== NP_001032810.1 (cathepsin D precursor) in Sus scrofa ==

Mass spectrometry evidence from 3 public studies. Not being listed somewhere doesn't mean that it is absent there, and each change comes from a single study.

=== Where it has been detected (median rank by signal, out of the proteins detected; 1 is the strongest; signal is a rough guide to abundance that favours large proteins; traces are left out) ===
* heart — no. 350 of 1300 (2 studies, 340 to 360)
* muscle satellite cells — no. 600 of 2700 (1 study)
* skeletal muscle — no. 690 of 1800 (2 studies, 480 to 910)
* skeletal muscle (thigh) — no. 840 of 1700 (1 study)
* skeletal muscle (upper arm) — no. 850 of 1600 (1 study)

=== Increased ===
* DMD exon 52 deletion vs wild type, younger than 1 week, in skeletal muscle of domestic pigs: 5.5-fold (n=4)